# obst-B, BcDNA.GH02976, Drosophila melanogaster

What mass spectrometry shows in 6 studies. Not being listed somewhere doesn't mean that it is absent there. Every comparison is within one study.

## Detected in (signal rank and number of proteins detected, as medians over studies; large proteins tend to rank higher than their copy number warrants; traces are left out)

larva  #1000 of 5100 (2 studies, 430 to 1600)
prepupa  #1200 of 6900 (1 study)
head  #2100 of 5300 (3 studies, 1200 to 4100)
whole body  #3400 of 4900 (2 studies, 2100 to 4700)

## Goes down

whole third instar Drosophila melanogaster larvae | POLγ exonuclease-deficient mtDNA mutator vs tamas wild-type control | 1.9x (n=4)
Drosophila melanogaster prepupae | Lsp2 knockdown vs control | 1.6x (n=6)